# Tnfaip2, Tumor necrosis factor alpha-induced protein 2, Mus musculus [Q61333]

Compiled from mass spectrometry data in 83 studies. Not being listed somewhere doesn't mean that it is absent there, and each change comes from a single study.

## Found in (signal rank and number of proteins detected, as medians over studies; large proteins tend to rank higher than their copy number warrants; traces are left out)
* blood myeloid cells  #360 of 6000 (1 study)
* alveolar macrophages  #850 of 4000 (1 study)
* lung neutrophils  #1200 of 4200 (1 study)
* spinal cord macrophages  #2000 of 8400 (1 study)
* preosteoclasts  #1600 of 5600 (1 study)
* glomeruli  #2300 of 9700 (1 study)
* bone marrow  #2300 of 7600 (2 studies, 2100 to 2500)
* MutuDC cells  #2200 of 6400 (1 study)
* BV-2 cells  #1400 of 2500 (3 studies, 1300 to 1800)
* synovial fluid cells  #1700 of 3100 (1 study)
* bone marrow-derived dendritic cells  #1700 of 3200 (1 study)
* pericytes  #2300 of 5000 (1 study)
* ML-1 cells  #2800 of 7000 (1 study)
* bone marrow neutrophils  #2100 of 3800 (2 studies, 1900 to 2300)
* lung adenocarcinoma cells  #2600 of 5500 (1 study)
* bone marrow-derived macrophages  #2700 of 6200 (8 studies, middle half 2100 to 3400)
* glomerular endothelial cells  #2200 of 4000 (1 study)
* subcutaneous white adipose tissue  #2800 of 6100 (1 study)
* C2C12 cells  #2900 of 6100 (2 studies, 2800 to 3000)
* leukemia stem cells  #2900 of 6100 (2 studies, 2400 to 3400)
* liver-recruited macrophages  #2600 of 4600 (1 study)
* IMG microglial cells  #3400 of 7700 (2 studies, 3200 to 3600)
* immortalized bone marrow-derived macrophages  #2800 of 5400 (2 studies, 2600 to 3000)
* N9 microglia  #3100 of 6300 (1 study)
* immortalized macrophages  #2800 of 4900 (1 study)
* bone marrow inflammatory monocytes  #3400 of 6700 (1 study)
* Hoxb8-derived neutrophils  #2700 of 3900 (1 study)
* LLC cells  #3200 of 5500 (1 study)
* cancer-associated fibroblasts  #3200 of 5500 (1 study)
* RAW264.7 cells  #3500 of 6200 (1 study)
* kidney glomerulus  #4100 of 8800 (1 study)
* gonadal adipose tissue  #3600 of 6400 (1 study)
* peritoneal macrophages  #3700 of 6800 (1 study)
* fibroblasts  #4200 of 7900 (1 study)
* liver  #3700 of 5900 (4 studies, 3200 to 6900)
* embryonic fibroblasts  #4000 of 6900 (5 studies, 1100 to 5000)
* Hoxb8-derived macrophages  #3500 of 5100 (2 studies, 2800 to 4100)
* B16 cells  #3600 of 5600 (1 study)
* MEF cells  #3500 of 5100 (1 study)
* J774A.1 cells  #3900 of 5900 (1 study)
* kidney tubules  #4100 of 6600 (1 study)
* diaphragm  #4000 of 6100 (1 study)
* spleen  #4700 of 8100 (5 studies, 1600 to 5600)
* lung  #4700 of 8000 (2 studies, 3200 to 6300)
* stomach  #4400 of 7100 (1 study)
* kidney  #4400 of 6700 (3 studies, 4400 to 6500)
* CD8+ T cells  #5000 of 7700 (2 studies, 4800 to 5200)
* B16-F10 cells  #4900 of 7400 (1 study)
* cultured microglia  #4800 of 7000 (1 study)
* colon  #5600 of 8700 (2 studies, 5200 to 6000)
* gonadal white adipocytes  #5300 of 7600 (1 study)

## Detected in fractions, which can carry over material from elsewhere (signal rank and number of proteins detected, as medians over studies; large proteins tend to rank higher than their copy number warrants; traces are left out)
* brain endothelial cells, extracellular vesicles  #240 of 4900 (1 study)

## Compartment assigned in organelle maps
* cytosol  RAW264.7 cells
* nucleus  RAW264.7 cells

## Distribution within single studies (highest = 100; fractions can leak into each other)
* BV-2 cells 100, cultured microglia 9
* subcutaneous white adipose tissue 100, bone marrow 90, spleen 74, lung 53, down to liver 32
* fractions of 4T1 cells: small extracellular vesicles 100, motile vesicles 26, large extracellular vesicles 25, blebbisomes 18, down to 2800 g pellet 11

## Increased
* Compound 27 Elovl1 inhibitor (5 days) vs vehicle, in cytoplasmic fraction of bone marrow cells from INR leukemic mice co-cultured with bone marrow endothelial cells: 1.9x (n=3)
* Compound 27 Elovl1 inhibitor (7 days) vs vehicle, in membrane fraction of bone marrow cells from INR leukemic mice co-cultured with bone marrow endothelial cells: 1.8x (n=3)
* LPS vs untreated, in bone marrow-derived macrophages of C57BL/6 mice differentiated in culture with CSF1: 2.5x (n=3)
* medium from Atg7 knockout adipocytes vs medium from wild type adipocytes, both on high-fat diet, in medium conditioned for 24 h by gonadal white adipose tissue adipocytes from high-fat-diet-fed mice: 2.1x (n=4)
* day 4 neutrophils vs day 0 progenitors, control cells, in neutrophils differentiated from mouse Hoxb8 cells for 4 days vs mouse Hoxb8 cell-derived progenitors, before differentiation: 2.3x (n=3)
* LPS (6 h) vs untreated, in immortalized mouse macrophages (wild type): 2x (n=3)
* LPS (6 h) vs untreated, in MARCKS knockout cells, in immortalized mouse macrophages with CRISPR MARCKS knockout: 2.1x (n=3)
* Foxn1 overexpression vs GFP control, both in hypoxia, in cultured mouse keratinocytes co-cultured with dermal fibroblasts: 3.6x
* Slc6a6 (TauT) knockout vs wild type, in Lin-negative leukemia stem cells sorted from spleens of leukemic mice: 1.5x (n=5)
* low arginine vs normal arginine medium, both with GCN2iB, in mouse MBEC4 brain microvascular endothelial cells: 1.6x (n=3)
* CpG vs mock, in MutuDC dendritic cell line from mouse: 7.9x (n=3)
* bafilomycin A1 vs mock, in MutuDC dendritic cell line from mouse: 1.8x (n=3)
* cerulein-induced acute pancreatitis vs sham, in pancreas of mice: 1.8x (n=6)
* treated vs untreated, in proximal colon of mice: quantified only in proximal colon treated (n=8)
* IFN-γ and LPS (24 h) vs untreated, in mouse RAW264.7 macrophage cell line: 3.6x (n=3, technical repeats)
* imiquimod with vehicle gel vs vehicle gel only, in back skin of adult mice: 1.8x (n=6)

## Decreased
* methyl beta-cyclodextrin (24 h) vs vehicle, in membrane fraction of bone marrow cells from INR leukemic mice cultured ex vivo: 1.7x (n=3)
* LPS plus dexamethasone vs LPS alone (24 h), in bone marrow-derived macrophages differentiated in vitro with M-CSF from C57BL/6J mice: 1.5x (n=4)
* ZNG1 mutant vs wild type, both with Beng50, in cultured mouse cells with mutant ZNG1 vs cultured mouse cells with wild-type ZNG1: 1.8x (n=4)
* CYLD-deficient vs wild-type, day 3 of reprogramming, in mouse embryonic fibroblasts and early iPSC colonies during reprogramming with Yamanaka factors: 1.8x (n=3)
* CYLD-deficient vs wild-type, day 4 of reprogramming, in mouse embryonic fibroblasts and early iPSC colonies during reprogramming with Yamanaka factors: 2.5x (n=3)
* day 3 vs day 0 of reprogramming, wild-type, in mouse embryonic fibroblasts and early iPSC colonies during reprogramming with Yamanaka factors: 3.3x (n=3)
* 200 nM halofuginone (5 h) vs untreated, in eIF2α A/A cells, in mouse embryonic fibroblasts with non-phosphorylatable eIF2α (S51A, A/A): 1.5x (n=2)
* interleukin-4 (24 h) vs untreated, in wild type cells, in immortalized adult-derived mouse microglial (IMG) cells: 1.7x (n=3)
* interleukin-4 (24 h) vs untreated, in Kdm5b knockout cells, in immortalized adult-derived mouse microglial (IMG) cells: 1.6x (n=3)
* GCN2iB vs DMSO, in normal arginine medium, in mouse MBEC4 brain microvascular endothelial cells: 2x (n=3)
* siRNA knockdown vs negative control siRNA, in cultured NG2-positive pericytes from mouse skin: 1.6x (n=3)
* CAG-TFAM overexpression vs control, in skeletal muscle of C57BL/6N mice: 5.1x (n=4)
* zileuton vs vehicle gel, both with imiquimod, in back skin of adult mice: 1.8x (n=6)
* cligosiban vs vehicle gel, both with imiquimod, in back skin of adult mice: 2x (n=6)
* anti-IL-17RA antibody vs vehicle gel, both with imiquimod, in back skin of adult mice: 1.9x (n=6)
* 4 weeks vs 1 week of age, in spleen of C57BL/6J mice: 1.7x (n=10)

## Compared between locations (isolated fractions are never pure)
* MoVes vs small EVs, in extracellular vesicles from mouse 4T1 breast cancer cells: 3.4x lower (n=3)
* mesangial cells vs endothelial cells, in Mus musculus: quantified only in endothelial (n=5)
* podocytes vs endothelial cells, in Mus musculus: 3.2x lower (n=5)